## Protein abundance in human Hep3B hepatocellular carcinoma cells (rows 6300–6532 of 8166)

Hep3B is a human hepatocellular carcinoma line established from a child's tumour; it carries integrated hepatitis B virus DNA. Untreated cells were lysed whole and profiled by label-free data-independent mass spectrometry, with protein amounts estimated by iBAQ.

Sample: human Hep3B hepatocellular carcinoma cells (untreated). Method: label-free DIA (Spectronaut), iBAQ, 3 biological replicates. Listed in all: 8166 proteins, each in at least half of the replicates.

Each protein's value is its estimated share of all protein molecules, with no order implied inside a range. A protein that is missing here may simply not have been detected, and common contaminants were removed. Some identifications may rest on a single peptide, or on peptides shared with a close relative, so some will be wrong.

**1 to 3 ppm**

| gene name | name |
| --- | --- |
| ABLIM2 | Actin-binding LIM protein 2 |
| ACAD10 | Acyl-CoA dehydrogenase family member 10 |
| ACOT7L | Putative cytosolic acyl coenzyme A thioester hydrolase-like |
| ACP6 | Lysophosphatidic acid phosphatase type 6 |
| ADCY9 | Adenylate cyclase type 9 |
| AFM | Afamin |
| AFMID | Kynurenine formamidase |
| AGAP3 | Arf-GAP with GTPase, ANK repeat and PH domain-containing protein 3 |
| AGO3 | Protein argonaute-3 |
| AKAP11 | A-kinase anchor protein 11 |
| ALKBH8 | tRNA (carboxymethyluridine(34)-5-O)-methyltransferase ALKBH8 |
| AMOTL1 | Angiomotin-like protein 1 |
| ARB2A | Cotranscriptional regulator ARB2A |
| ARHGEF11 | Rho guanine nucleotide exchange factor 11 |
| ARHGEF5 | Rho guanine nucleotide exchange factor 5 |
| ARID4A | AT-rich interactive domain-containing protein 4A |
| ATAD2B | ATPase family AAA domain-containing protein 2B |
| BANP | Protein BANP |
| BHLHA15 | Class A basic helix-loop-helix protein 15 |
| BIRC2 | Baculoviral IAP repeat-containing protein 2 |
| BTN2A1 | Butyrophilin subfamily 2 member A1 |
| C2orf76 | UPF0538 protein C2orf76 |
| CAMKK1 | Calcium/calmodulin-dependent protein kinase kinase 1 |
| CAMSAP1 | Calmodulin-regulated spectrin-associated protein 1 |
| CBLB | E3 ubiquitin-protein ligase CBL-B |
| CCDC88C | Protein Daple |
| CCNL1 | Cyclin-L1 |
| CCNL2 | Cyclin-L2 |
| CCSER1 | Serine-rich coiled-coil domain-containing protein 1 |
| CDC42EP2 | Cdc42 effector protein 2 |
| CDCA2 | Cell division cycle-associated protein 2 |
| CENPK | Centromere protein K |
| CENPT | Centromere protein T |
| CEP76 | Centrosomal protein of 76 kDa |
| CES2 | Cocaine esterase |
| CHIC2 | Cysteine-rich hydrophobic domain-containing protein 2 |
| CHPF | Chondroitin sulfate synthase 2 |
| CHST3 | Carbohydrate sulfotransferase 3 |
| CIC | Protein capicua homolog |
| CLIC6 | Chloride intracellular channel protein 6 |
| CLK2 | Dual specificity protein kinase CLK2 |
| CLSPN | Claspin |
| CMIP | C-Maf-inducing protein |
| CMTM8 | CKLF-like MARVEL transmembrane domain-containing protein 8 |
| CPEB4 | Cytoplasmic polyadenylation element-binding protein 4 |
| CRBN | Protein cereblon |
| CRLS1 | Cardiolipin synthase (CMP-forming) |
| CYP1A1 | Cytochrome P450 1A1 |
| CYTH1 | Cytohesin-1 |
| DAAM1 | Disheveled-associated activator of morphogenesis 1 |
| DHRS13 | Dehydrogenase/reductase SDR family member 13 |
| DIAPH2 | Protein diaphanous homolog 2 |
| DLG3 | Disks large homolog 3 |
| DNAJC30 | DnaJ homolog subfamily C member 30, mitochondrial |
| DNM3 | Dynamin-3 |
| DPH1 | 2-(3-amino-3-carboxypropyl)histidine synthase subunit 1 |
| DPH3 | Diphthamide biosynthesis protein 3 |
| DUS1L | tRNA-dihydrouridine(16/17) synthase [NAD(P)(+)]-like |
| E2F4 | Transcription factor E2F4 |
| EDRF1 | Erythroid differentiation-related factor 1 |
| EEF1AKMT2 | EEF1A lysine methyltransferase 2 |
| EFNB2 | Ephrin-B2 |
| ELP6 | Elongator complex protein 6 |
| EPN2 | Epsin-2 |
| ETV6 | Transcription factor ETV6 |
| FBRS | Probable fibrosin-1 |
| FBXW8 | F-box/WD repeat-containing protein 8 |
| FCSK | L-fucose kinase |
| FKBPL | FK506-binding protein-like |
| FOXJ3 | Forkhead box protein J3 |
| FXYD2 | Sodium/potassium-transporting ATPase subunit gamma |
| GAN | Gigaxonin |
| GATAD1 | GATA zinc finger domain-containing protein 1 |
| GBP1 | Guanylate-binding protein 1 |
| GCAT | 2-amino-3-ketobutyrate coenzyme A ligase, mitochondrial |
| GGT1 | Glutathione hydrolase 1 proenzyme |
| GGT7 | Glutathione hydrolase 7 |
| GPS2 | G protein pathway suppressor 2 |
| GRAMD4 | GRAM domain-containing protein 4 |
| GSE1 | Genetic suppressor element 1 |
| GSTCD | Glutathione S-transferase C-terminal domain-containing protein |
| HGSNAT | Heparan-alpha-glucosaminide N-acetyltransferase |
| HIVEP3 | Transcription factor HIVEP3 |
| HPN | Serine protease hepsin |
| HSPA1L | Heat shock 70 kDa protein 1-like |
| HYCC1 | Hyccin |
| IFNGR1 | Interferon gamma receptor 1 |
| INPPL1 | Phosphatidylinositol 3,4,5-trisphosphate 5-phosphatase 2 |
| INSL6 | Insulin-like peptide INSL6 |
| INTS2 | Integrator complex subunit 2 |
| ITPKC | Inositol-trisphosphate 3-kinase C |
| JMJD4 | 2-oxoglutarate and iron-dependent oxygenase JMJD4 |
| KCNAB2 | Voltage-gated potassium channel subunit beta-2 |
| KCTD10 | BTB/POZ domain-containing adapter for CUL3-mediated RhoA degradation protein 3 |
| KLF13 | Krueppel-like factor 13 |
| KLF3 | Krueppel-like factor 3 |
| KPTN | KICSTOR complex protein kaptin |
| KRIT1 | Krev interaction trapped protein 1 |
| LCK | Tyrosine-protein kinase Lck |
| LIN37 | Protein lin-37 homolog |
| LIX1L | LIX1-like protein |
| LOXL1 | Lysyl oxidase homolog 1 |
| LOXL2 | Lysyl oxidase homolog 2 |
| LOXL4 | Lysyl oxidase homolog 4 |
| MACO1 | Macoilin |
| MAGED1 | Melanoma-associated antigen D1 |
| MAP3K4 | Mitogen-activated protein kinase kinase kinase 4 |
| MAP4K2 | Mitogen-activated protein kinase kinase kinase kinase 2 |
| MAPK10 | Mitogen-activated protein kinase 10 |
| MAU2 | MAU2 chromatid cohesion factor homolog |
| MBP | Myelin basic protein |
| MCRS1 | Microspherule protein 1 |
| MED14 | Mediator of RNA polymerase II transcription subunit 14 |
| MED23 | Mediator of RNA polymerase II transcription subunit 23 |
| MELK | Maternal embryonic leucine zipper kinase |
| MGAT4B | Alpha-1,3-mannosyl-glycoprotein 4-beta-N-acetylglucosaminyltransferase B |
| MIF4GD | MIF4G domain-containing protein |
| MINK1 | Misshapen-like kinase 1 |
| MITF | Microphthalmia-associated transcription factor |
| MPP7 | MAGUK p55 subfamily member 7 |
| MRAS | Ras-related protein M-Ras |
| MTNAP1 | Mitochondrial nucleoid-associated protein 1 |
| MYO5A | Unconventional myosin-Va |
| MYO5B | Unconventional myosin-Vb |
| NAALAD2 | N-acetylated-alpha-linked acidic dipeptidase 2 |
| NCOA3 | Nuclear receptor coactivator 3 |
| NCOA4 | Nuclear receptor coactivator 4 |
| NCOR2 | Nuclear receptor corepressor 2 |
| NFAT5 | Nuclear factor of activated T-cells 5 |
| NHLRC3 | NHL repeat-containing protein 3 |
| NINJ1 | Ninjurin-1 |
| NMES1 | Normal mucosa of esophagus-specific gene 1 protein |
| NOL3 | Nucleolar protein 3 |
| NPAT | Protein NPAT |
| NPR2 | Atrial natriuretic peptide receptor 2 |
| NUDT22 | Uridine diphosphate glucose pyrophosphatase NUDT22 |
| ORM1 | Alpha-1-acid glycoprotein 1 |
| PAQR8 | Membrane progestin receptor beta |
| PARP9 | Protein mono-ADP-ribosyltransferase PARP9 |
| PCDH9 | Protocadherin-9 |
| PCTP | Phosphatidylcholine transfer protein |
| PDE8A | High affinity cAMP-specific and IBMX-insensitive 3',5'-cyclic phosphodiesterase 8A |
| PEX7 | Peroxisomal targeting signal 2 receptor |
| PGGHG | Protein-glucosylgalactosylhydroxylysine glucosidase |
| PHF10 | PHD finger protein 10 |
| PIAS1 | E3 SUMO-protein ligase PIAS1 |
| PIGO | GPI ethanolamine phosphate transferase 3, catalytic subunit |
| PIK3C2B | Phosphatidylinositol 4-phosphate 3-kinase C2 domain-containing subunit beta |
| PIK3CA | Phosphatidylinositol 4,5-bisphosphate 3-kinase catalytic subunit alpha isoform |
| PKMYT1 | Membrane-associated tyrosine- and threonine-specific cdc2-inhibitory kinase |
| PLPP3 | Phospholipid phosphatase 3 |
| POP5 | Ribonuclease P/MRP protein subunit POP5 |
| PRAG1 | Inactive tyrosine-protein kinase PRAG1 |
| PRELID1 | PRELI domain-containing protein 1, mitochondrial |
| PSTPIP2 | Proline-serine-threonine phosphatase-interacting protein 2 |
| PTPN14 | Tyrosine-protein phosphatase non-receptor type 14 |
| PTPN3 | Tyrosine-protein phosphatase non-receptor type 3 |
| PTPRM | Receptor-type tyrosine-protein phosphatase mu |
| PWWP2A | PWWP domain-containing protein 2A |
| QSER1 | Glutamine and serine-rich protein 1 |
| RAD51C | DNA repair protein RAD51 homolog 3 |
| RANGRF | Ran guanine nucleotide release factor |
| RASA3 | Ras GTPase-activating protein 3 |
| RBSN | Rabenosyn-5 |
| RECQL4 | ATP-dependent DNA helicase Q4 |
| RFXANK | DNA-binding protein RFXANK |
| RILPL1 | RILP-like protein 1 |
| RNASET2 | Ribonuclease T2 |
| RNF149 | E3 ubiquitin-protein ligase RNF149 |
| SAPCD2 | Suppressor APC domain-containing protein 2 |
| SCOC | Short coiled-coil protein |
| SDHC | Succinate dehydrogenase cytochrome b560 subunit, mitochondrial |
| SEMA4C | Semaphorin-4C |
| SEMA4G | Semaphorin-4G |
| SEPTIN1 | Septin-1 |
| SERPING1 | Plasma protease C1 inhibitor |
| SH2B1 | SH2B adapter protein 1 |
| SIK2 | Serine/threonine-protein kinase SIK2 |
| SIK3 | Serine/threonine-protein kinase SIK3 |
| SIKE1 | Suppressor of IKBKE 1 |
| SLC19A3 | Thiamine transporter 2 |
| SLC25A16 | Solute carrier family 25 member 16 |
| SLC35C1 | GDP-fucose transporter 1 |
| SMPDL3B | Acid sphingomyelinase-like phosphodiesterase 3b |
| SMURF1 | E3 ubiquitin-protein ligase SMURF1 |
| SOX6 | Transcription factor SOX-6 |
| SPRYD7 | SPRY domain-containing protein 7 |
| SSBP2 | Single-stranded DNA-binding protein 2 |
| SULT1A2 | Sulfotransferase 1A2 |
| TACC2 | Transforming acidic coiled-coil-containing protein 2 |
| TAF9B | Transcription initiation factor TFIID subunit 9B |
| TARBP1 | tRNA (guanosine(18)-2'-O)-methyltransferase TARBP1 |
| TBC1D20 | TBC1 domain family member 20 |
| TCF7L2 | Transcription factor 7-like 2 |
| TDP1 | Tyrosyl-DNA phosphodiesterase 1 |
| TFEB | Transcription factor EB |
| TFPI | Tissue factor pathway inhibitor |
| TFPT | TCF3 fusion partner |
| TLCD3A | TLC domain-containing protein 3A |
| TMEM135 | Transmembrane protein 135 |
| TMPPE | Transmembrane protein with metallophosphoesterase domain |
| TMUB2 | Transmembrane and ubiquitin-like domain-containing protein 2 |
| TOP1MT | DNA topoisomerase I, mitochondrial |
| TRAPPC6A | Trafficking protein particle complex subunit 6A |
| TRIM4 | E3 ubiquitin-protein ligase TRIM4 |
| TRIM44 | Tripartite motif-containing protein 44 |
| TRO | Trophinin |
| TSPAN9 | Tetraspanin-9 |
| TSR3 | 18S rRNA aminocarboxypropyltransferase |
| TSTD1 | Thiosulfate:glutathione sulfurtransferase |
| TTC17 | Tetratricopeptide repeat protein 17 |
| TTC28 | Tetratricopeptide repeat protein 28 |
| TTF2 | Transcription termination factor 2 |
| TXNDC15 | Thioredoxin domain-containing protein 15 |
| UBE2E2 | Ubiquitin-conjugating enzyme E2 E2 |
| UBXN8 | UBX domain-containing protein 8 |
| UGT2A3 | UDP-glucuronosyltransferase 2A3 |
| UNK | RING finger protein unkempt homolog |
| UQCC1 | Ubiquinol-cytochrome c reductase complex assembly factor 1 |
| USF2 | Upstream stimulatory factor 2 |
| UTP23 | rRNA-processing protein UTP23 homolog |
| VCAM1 | Vascular cell adhesion protein 1 |
| VSIG1 | V-set and immunoglobulin domain-containing protein 1 |
| WDCP | WD repeat and coiled-coil-containing protein |
| WDTC1 | WD and tetratricopeptide repeats protein 1 |
| ZC2HC1A | Zinc finger C2HC domain-containing protein 1A |
| ZC3H8 | Zinc finger CCCH domain-containing protein 8 |
| ZCCHC17 | Zinc finger CCHC domain-containing protein 17 |
| ZCCHC4 | rRNA N(6)-adenosine-methyltransferase ZCCHC4 |
| ZDHHC17 | Palmitoyltransferase ZDHHC17 |
| ZNF316 | Zinc finger protein 316 |
| ZNF318 | Zinc finger protein 318 |
| ZNF672 | Zinc finger protein 672 |